Parp16 (Protein mono-ADP-ribosyltransferase PARP16) in Rattus norvegicus

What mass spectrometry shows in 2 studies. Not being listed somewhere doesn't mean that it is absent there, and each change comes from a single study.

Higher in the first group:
• colonic epithelial cells isolated from male Wistar Munich rats | bile acid diet (1% w/w, 10 days) vs control diet | 1.3× (n=5)

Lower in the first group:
• membrane-enriched fraction of rat L6 myoblast cell line differentiated into myotubes | 3 days of differentiation vs undifferentiated myoblasts | 1.5× (n=3)
• membrane-enriched fraction of rat L6 myoblast cell line differentiated into myotubes | 7-day myotubes vs undifferentiated myoblasts | 1.8× (n=3)